== Clock-controlled gene-15 (ccg-15) in Neurospora crassa ==

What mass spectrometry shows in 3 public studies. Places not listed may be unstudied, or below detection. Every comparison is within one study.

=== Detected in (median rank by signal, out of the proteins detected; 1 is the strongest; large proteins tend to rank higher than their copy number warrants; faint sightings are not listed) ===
  mycelium: no. 650 of 3600 (1 study)
  cultured cells: no. 630 of 3200 (2 studies, 480 to 780)
  conidia: no. 790 of 3600 (1 study)